== LOC100785835, PCI domain-containing protein, Glycine max ==

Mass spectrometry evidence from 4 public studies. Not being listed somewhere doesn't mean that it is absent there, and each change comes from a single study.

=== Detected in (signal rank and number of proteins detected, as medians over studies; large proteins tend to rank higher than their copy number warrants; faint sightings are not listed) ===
* radicle [#380 of 3100 (1 study)]
* alternative protein food [#460 of 4300 (1 study)]
* root [#630 of 5500 (1 study)]
* tofu [#490 of 1300 (1 study)]